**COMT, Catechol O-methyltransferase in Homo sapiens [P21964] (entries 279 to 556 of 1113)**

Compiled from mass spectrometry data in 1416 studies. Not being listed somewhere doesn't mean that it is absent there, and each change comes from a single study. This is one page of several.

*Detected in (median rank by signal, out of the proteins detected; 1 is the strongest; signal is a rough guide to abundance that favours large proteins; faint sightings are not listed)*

- GAMG cells: #1000 of 7000 (2 studies, 590 to 1400)
- SCC-25 cells: #690 of 3300 (1 study)
- brainstem: #760 of 4000 (1 study)
- tumor interstitial fluid: #570 of 2200 (1 study)
- lens: #380 of 980 (1 study)
- prostate tumor xenograft: #470 of 1500 (1 study)
- intermediate monocytes: #780 of 4100 (1 study)
- skin: #660 of 2900 (11 studies, middle half 540 to 1200)
- RD cells: #1100 of 7700 (2 studies, 760 to 1400)
- SKM-1 cells: #950 of 6000 (1 study)
- ovarian tumor: #1100 of 7300 (3 studies, 630 to 1300)
- endothelial colony forming cells: #1100 of 8300 (1 study)
- HFFF-TERT fibroblasts: #1000 of 6900 (2 studies, 840 to 1200)
- HEK293T cells (Homo sapiens with Severe acute respiratory syndrome coronavirus 2): #890 of 5200 (1 study)
- SUM159PT cells: #930 of 5600 (5 studies, 610 to 1700)
- melanoma: #1100 of 7300 (3 studies, 77 to 1600)
- hTERT RPE-1 cells: #1000 of 7100 (3 studies, 760 to 1200)
- NCI-H929 cells: #1100 of 8500 (1 study)
- SaOS-2 cells: #910 of 5400 (2 studies, 420 to 1400)
- umbilical artery: #280 of 500 (1 study)
- placental villi: #710 of 3200 (1 study)
- HFFF2 cells: #1000 of 6700 (1 study)
- myoblasts: #650 of 2700 (2 studies, 310 to 980)
- HFF-1 cells (Homo sapiens with Human betaherpesvirus 5): #890 of 5100 (1 study)
- jejunal enterocytes: #980 of 6200 (1 study)
- placental villi (Homo sapiens with Zika virus): #710 of 3200 (1 study)
- pancreatic tumor: #900 of 5100 (4 studies, 600 to 1400)
- visceral adipose tissue: #600 of 2300 (3 studies, 440 to 880)
- EOL-1 cells: #960 of 5900 (1 study)
- MKN45 cells: #620 of 2400 (1 study)
- pericytes: #1000 of 6500 (1 study)
- dermis: #610 of 2300 (3 studies, 550 to 940)
- blood platelets: #720 of 3200 (3 studies, 690 to 1300)
- NUGC-4 cells: #620 of 2300 (1 study)
- Caco-2 cells: #860 of 4500 (7 studies, 180 to 2000)
- MRC-5 cells: #760 of 3500 (3 studies, 440 to 1000)
- 1BR3-hTERT cells: #1100 of 7400 (1 study)
- HFE145 cells: #620 of 2400 (1 study)
- A549-ACE2 cells (Homo sapiens with Severe acute respiratory syndrome coronavirus 2): #970 of 5700 (3 studies, 880 to 1100)
- A431/CCKBR cells: #760 of 3500 (1 study)
- ReN-derived astrocytes: #620 of 2300 (1 study)
- monocyte-derived dendritic cells: #590 of 2100 (1 study)
- primary hepatocytes: #910 of 4900 (3 studies, 530 to 980)
- HBEC3-KT cells: #880 of 4600 (1 study)
- OECM-1 cells: #1100 of 6700 (1 study)
- HFFF-TERT fibroblasts (Homo sapiens with Vaccinia virus): #1100 of 6900 (2 studies, 960 to 1200)
- iPSC-derived microglia: #1000 of 6500 (3 studies, 300 to 2200)
- CHME3 cells: #800 of 3800 (1 study)
- MFM223 and MDA-MB-231 cells: #1100 of 6900 (1 study)
- type 2 skeletal muscle fibers: #570 of 1900 (1 study)
- gastric cancer cell lines: #1100 of 7500 (1 study)
- A673 cells: #1000 of 5900 (2 studies, 880 to 1200)
- femoral artery: #800 of 3600 (1 study)
- DU145 cells: #1000 of 6200 (2 studies, 910 to 1200)
- NCI-H2030 cells: #1000 of 5600 (2 studies, 920 to 1100)
- bone marrow mesenchymal stem cells: #990 of 5500 (2 studies, 890 to 1100)
- MIA PaCa-2 cells: #960 of 5200 (12 studies, middle half 840 to 1300)
- 92-1 cells: #730 of 2900 (1 study)
- prostate tumor orthograft (Homo sapiens with Mus musculus): #730 of 3000 (1 study)
- A549-ACE2 cells (Homo sapiens with Severe acute respiratory syndrome-related coronavirus): #1000 of 5700 (1 study)
- 786-O cells: #540 of 1600 (3 studies, 60 to 940)
- CD8+ CAR-T cells: #1100 of 6400 (1 study)
- HFF-1 cells: #920 of 4700 (4 studies, 370 to 1200)
- HEK293A cells: #900 of 4400 (1 study)
- AC16 cells (Homo sapiens with Severe acute respiratory syndrome coronavirus 2): #900 of 4400 (1 study)
- carotid atherosclerotic plaque: #750 of 3000 (2 studies, 630 to 860)
- NCI-H1650 cells: #790 of 3300 (1 study)
- infrarenal aorta: #660 of 2300 (1 study)
- medulloblastoma: #1200 of 7700 (2 studies, 580 to 1800)
- esophageal epithelium: #680 of 2500 (1 study)
- MCF10A cells: #1000 of 5600 (9 studies, middle half 740 to 1100)
- SK-N-SH cells (Homo sapiens with Severe acute respiratory syndrome coronavirus 2): #940 of 4600 (1 study)
- T24 cells: #1100 of 6400 (2 studies, 620 to 1600)
- iPSC-derived myoblasts: #1000 of 5700 (1 study)
- prefrontal cortex: #1300 of 8500 (1 study)
- lentoid bodies: #1300 of 8700 (1 study)
- stratum corneum: #820 of 3500 (1 study)
- aortic endothelial cells: #1100 of 6100 (2 studies, 370 to 1800)
- SK-N-BE(2)-C cells: #950 of 4700 (1 study)
- HMy2.C1R cells: #1200 of 7700 (1 study)
- H1975 cells: #760 of 3000 (1 study)
- lymph node: #620 of 2000 (1 study)
- oral squamous cell carcinoma tissue: #580 of 1700 (1 study)
- Caki-2 cells: #640 of 2100 (2 studies, 510 to 770)
- cervix: #300 of 460 (1 study)
- intracellular in epithelial cells (Pseudomonas aeruginosa with Homo sapiens): #910 of 4200 (1 study)
- UM-UC-3 cells: #900 of 4100 (2 studies, 620 to 1200)
- A375R cells: #1100 of 5600 (1 study)
- bone marrow leukemic blasts: #660 of 2200 (1 study)
- HepAD38 cells: #930 of 4400 (1 study)
- SIG-M5 cells: #1100 of 5800 (1 study)
- H4 neuroglioma cells: #830 of 3500 (1 study)
- T47D cells: #920 of 4300 (8 studies, middle half 740 to 1000)
- WM239A cells: #1200 of 7200 (1 study)
- A549-ACE2 cells: #1100 of 5700 (3 studies, 920 to 1100)
- umbilical vein endothelial cells: #910 of 4100 (6 studies, 650 to 1500)
- SK-N-SH cells (Homo sapiens with West Nile virus): #810 of 3200 (1 study)
- left atrium: #1000 of 5300 (1 study)
- cultured breast cell line: #1200 of 6900 (1 study)
- lung adenocarcinoma cells: #1100 of 5600 (3 studies, 690 to 1700)
- trigeminal ganglion: #690 of 2300 (1 study)
- MCF7 and T47D cells: #1200 of 7400 (1 study)
- OVCAR-3 cells: #1200 of 7300 (3 studies, 1100 to 1300)
- TT cells: #1300 of 8100 (1 study)
- MUTZ-3 cells: #940 of 4200 (1 study)
- white matter: #650 of 2000 (6 studies, 480 to 790)
- olfactory bulb: #800 of 3000 (2 studies, 620 to 980)
- SK-N-SH cells: #840 of 3300 (1 study)
- Mono-Mac-6 cells: #1100 of 6000 (1 study)
- mammary gland: #450 of 950 (1 study)
- blood neutrophils: #910 of 3800 (9 studies, middle half 720 to 990)
- brain: #1000 of 4900 (4 studies, 630 to 1500)
- placenta: #590 of 1600 (3 studies, 440 to 840)
- left ventricle myocardium: #770 of 2700 (1 study)
- liver endothelial cells: #1400 of 8400 (1 study)
- 1411H cells: #680 of 2100 (1 study)
- kidney organoids: #880 of 3500 (1 study)
- endometrium: #950 of 4000 (1 study)
- MD55A3 cells: #1300 of 7700 (1 study)
- Capan-2 cells: #750 of 2400 (3 studies, 640 to 830)
- inner limiting membrane: #390 of 670 (1 study)
- colon cancer cells: #1200 of 6100 (1 study)
- pericytes (Homo sapiens with Human immunodeficiency virus 1 with Severe acute respiratory syndrome coronavirus 2): #1200 of 6500 (1 study)
- A549 cells (Homo sapiens with Influenza A virus): #1300 of 7100 (4 studies, 960 to 2400)
- synovial fibroblasts: #980 of 4100 (2 studies, 450 to 1500)
- Panc-1 cells: #1200 of 6200 (6 studies, 320 to 1700)
- mammary epithelial and breast cancer cell lines: #1000 of 4300 (1 study)
- pancreas: #1000 of 4500 (5 studies, 610 to 2000)
- cardiac endothelial cells: #1400 of 8400 (1 study)
- UPMD2 cells: #870 of 3200 (1 study)
- pericytes (Homo sapiens with Severe acute respiratory syndrome coronavirus 2): #1200 of 6500 (1 study)
- epidermal keratinocytes: #840 of 2900 (3 studies, 640 to 880)
- iPSC-derived neurons: #1300 of 7500 (4 studies, 610 to 3700)
- U251 cells: #1100 of 5400 (3 studies, 1100 to 1400)
- ovarian carcinoma: #1000 of 4400 (1 study)
- meningioma: #720 of 2100 (1 study)
- intestinal organoids: #540 of 1200 (2 studies, 450 to 620)
- HEL cells: #1200 of 5500 (1 study)
- blood outgrowth endothelial cells: #1400 of 8300 (1 study)
- MM6 cells: #1200 of 5900 (1 study)
- A549 cells (Homo sapiens with Human adenovirus C serotype 5): #1200 of 5600 (1 study)
- premotor cortex: #960 of 3700 (1 study)
- OKF6/TERT1 cells: #1000 of 4100 (1 study)
- CCRF-CEM cells: #960 of 3600 (1 study)
- macrophages: #950 of 3600 (2 studies, 270 to 1600)
- microglia: #1300 of 7200 (1 study)
- breast tumor: #1000 of 4100 (7 studies, 550 to 1900)
- intestine: #740 of 2200 (1 study)
- LX-2 cells: #1400 of 7300 (2 studies, 760 to 2000)
- LUHMES cells: #1100 of 4700 (2 studies, 1000 to 1200)
- urine: #760 of 2200 (3 studies, 230 to 1500)
- right ventricle myocardium: #820 of 2600 (1 study)
- stem cell-derived islets: #1100 of 4700 (1 study)
- DKFZ-BT66 cells: #1200 of 5700 (1 study)
- SK-N-SH cells (Homo sapiens with Japanese encephalitis virus): #910 of 3200 (1 study)
- foreskin fibroblasts: #880 of 3000 (3 studies, 730 to 1300)
- adipose-derived stem cells: #890 of 3100 (1 study)
- glomerulus: #690 of 1900 (3 studies, 650 to 1800)
- DKFZ-BT40 cells: #1200 of 5600 (1 study)
- bladder cancer cell lines: #1100 of 4900 (1 study)
- osteosarcoma cells: #1400 of 7100 (1 study)
- urothelial tumor cells: #980 of 3700 (1 study)
- MKL-1 cells (Homo sapiens with Merkel cell polyomavirus): #1000 of 3900 (1 study)
- seminal plasma: #450 of 780 (1 study)
- dermal interstitial fluid: #580 of 1300 (1 study)
- Hs68 cells: #550 of 1200 (1 study)
- ALL-SIL cells: #940 of 3300 (1 study)
- neutrophils: #900 of 3100 (4 studies, 570 to 1800)
- interventricular septum: #1200 of 5400 (1 study)
- melanoma tumor: #860 of 2700 (1 study)
- T2 cells: #1100 of 4700 (1 study)
- sperm: #1000 of 4000 (7 studies, 660 to 1400)
- CD4+ T cells: #1400 of 7700 (3 studies, 1300 to 1500)
- colon mucosa: #1000 of 3700 (4 studies, 500 to 1600)
- A549-hACE2 cells (Homo sapiens with Severe acute respiratory syndrome coronavirus 2): #1300 of 6700 (1 study)
- HPDE cells: #830 of 2500 (1 study)
- B-ALL cells: #700 of 1800 (1 study)
- Panc 10.05 cells: #1200 of 5500 (1 study)
- HEK293 cells: #1300 of 6000 (47 studies, middle half 990 to 1600)
- Ewing sarcoma cells: #1400 of 7300 (1 study)
- A549-hACE2 cells: #1400 of 6700 (1 study)
- platelets: #960 of 3300 (6 studies, 720 to 2100)
- muscle-tendon tissue: #910 of 3000 (1 study)
- LN-229 cells: #890 of 2900 (1 study)
- entorhinal cortex: #1200 of 4800 (1 study)
- HK-2 cells (Homo sapiens with Severe acute respiratory syndrome coronavirus 2): #1100 of 4300 (1 study)
- PEER cells: #980 of 3400 (1 study)
- colorectal tumor: #1100 of 4000 (5 studies, 430 to 1500)
- Patu-T cells: #880 of 2800 (1 study)
- HPB-ALL cells: #960 of 3200 (1 study)
- PC-3 cells: #1300 of 5800 (10 studies, middle half 1200 to 1400)
- sputum: #800 of 2200 (2 studies, 590 to 1000)
- left ventricle: #1200 of 5000 (5 studies, 670 to 1800)
- memory T cells: #1300 of 5500 (1 study)
- HFFF2 cells (Homo sapiens with Human betaherpesvirus 5): #1400 of 6800 (1 study)
- rectal cancer: #1100 of 4000 (1 study)
- SU-DIPGXIII cells: #880 of 2600 (1 study)
- A549 cells: #1400 of 6200 (29 studies, middle half 980 to 1500)
- BT12 cells: #830 of 2400 (1 study)
- cerebellum: #1100 of 3700 (5 studies, 640 to 2000)
- SW48 cells: #1000 of 3400 (1 study)
- SNU-C5 cells (Homo sapiens with Escherichia coli): #1700 of 9100 (1 study)
- IMR-90 cells: #1500 of 7500 (1 study)
- testis: #1100 of 3900 (2 studies, 710 to 1400)
- medulla oblongata: #940 of 2900 (1 study)
- diffuse intrinsic pontine glioma cells: #890 of 2600 (1 study)
- SK-OV-3 cells: #1200 of 4800 (3 studies, 900 to 3300)
- OV231 cells: #1500 of 7200 (1 study)
- NALM-6 cells: #1600 of 8100 (1 study)
- paraganglioma: #1000 of 3500 (1 study)
- cardiac microtissue: #1000 of 3300 (1 study)
- vertebra: #1300 of 5700 (1 study)
- SNU-423 cells: #1400 of 6600 (1 study)
- KYSE-270 cells: #1600 of 8300 (1 study)
- lymphoma cell lines: #1700 of 9100 (1 study)
- NCI-H23 cells: #1300 of 5400 (2 studies, 990 to 1600)
- HLE-B3 cells: #1200 of 4600 (1 study)
- cartilage chondrocytes: #990 of 3100 (1 study)
- AsPC-1 cells: #1300 of 5300 (2 studies, 1000 to 1600)
- 293T cells: #1300 of 5400 (2 studies, 610 to 2000)
- SD-1 cells: #1300 of 5700 (1 study)
- HCT116 cells: #1300 of 5400 (32 studies, middle half 910 to 1900)
- colon: #1200 of 4300 (8 studies, middle half 1100 to 1300)
- epithelium overlying fibroblastic foci: #900 of 2500 (1 study)
- U937 cells: #1300 of 5400 (6 studies, 420 to 1900)
- astrocytes: #1100 of 4000 (3 studies, 630 to 1200)
- glioblastoma stem cells: #970 of 2900 (2 studies, 950 to 1000)
- kidney cortex: #1200 of 4600 (2 studies, 1200 to 1300)
- H1688 cells: #840 of 2200 (1 study)
- HFFF-TERT fibroblasts (Homo sapiens with Human betaherpesvirus 5): #1500 of 7000 (2 studies, 780 to 2200)
- Huh7 cells (Homo sapiens with MERS coronavirus): #1500 of 6900 (1 study)
- cytotrophoblast progenitor cells: #980 of 2900 (1 study)
- right atrial appendage: #1100 of 3900 (1 study)
- CD8+ T cells: #840 of 2100 (2 studies, 660 to 1000)
- CA1 region of hippocampus: #1300 of 5300 (1 study)
- MDA-MB-231 cells: #1200 of 4700 (29 studies, middle half 1100 to 1500)
- A549 cells (Homo sapiens with Simian adenovirus Y25 with Severe acute respiratory syndrome coronavirus 2): #1500 of 6400 (1 study)
- pancreatic neuroendocrine neoplasm: #1500 of 7000 (1 study)
- A375 cells: #1400 of 5800 (11 studies, middle half 1100 to 1900)
- Ramos cells: #1400 of 5500 (4 studies, 1100 to 3500)
- iPSC-derived neural cells: #1700 of 8300 (1 study)
- Huh7 xenograft tumor (Homo sapiens with Mus musculus): #1200 of 4400 (1 study)
- urothelial tumoroids: #1100 of 3800 (1 study)
- adipocytes: #1100 of 3700 (2 studies, 750 to 1500)
- olfactory mucosa: #1100 of 3300 (1 study)
- MNT-1 cells: #1400 of 5800 (2 studies, 1200 to 1600)
- heart left ventricle: #1200 of 4300 (4 studies, 820 to 3300)
- bone marrow stromal cells: #980 of 2800 (2 studies, 580 to 1400)
- small airway: #950 of 2600 (1 study)
- lung endothelial cells: #1700 of 8500 (1 study)
- 1321N1 cells: #1900 of 11000 (1 study)
- differentiated neural progenitor cells: #1400 of 5900 (1 study)
- HK-2 cells: #1300 of 4600 (2 studies, 440 to 2100)
- tonsil: #1100 of 3600 (2 studies, 1000 to 1200)
- U2OS cells: #1300 of 4800 (20 studies, middle half 890 to 1800)
- hippocampus: #1200 of 4200 (3 studies, 1000 to 1400)
- honeycomb cyst airway: #1100 of 3500 (1 study)
- SK-HEP-1 cells: #1100 of 3600 (1 study)
- SNU-C5 cells: #1700 of 8000 (1 study)
- OVCAR-8 cells: #1500 of 6000 (3 studies, 1300 to 1600)
- kidney: #1000 of 3100 (8 studies, middle half 880 to 1300)
- P12-ICHIKAWA cells: #1100 of 3300 (1 study)
- RC-K8 cells: #1700 of 7800 (1 study)
- JJN-3 cells: #1700 of 8400 (1 study)
- Jurkat cells: #1400 of 5600 (19 studies, middle half 1100 to 1800)
- naive T cells: #1400 of 5400 (1 study)
- occipital cortex: #1200 of 3800 (1 study)
- SiHa cells (Homo sapiens with Human papillomavirus type 16): #1200 of 3900 (1 study)
- SET-2 cells: #1500 of 5900 (1 study)
- frontal cortex: #1200 of 3700 (5 studies, 990 to 2100)
- myocardium: #1500 of 6000 (1 study)
- SW480 cells: #1700 of 7900 (5 studies, 1600 to 4800)
- dermal lymphatic endothelial cells: #1300 of 4600 (1 study)
- type 1 skeletal muscle fibers: #830 of 1900 (1 study)
- HepaRG cells: #900 of 2200 (3 studies, 820 to 1000)
- giant cell tumor of bone cells: #1600 of 7000 (1 study)
- metastatic pancreatic ductal adenocarcinoma tumor: #1600 of 7000 (1 study)
- carotid artery: #900 of 2200 (1 study)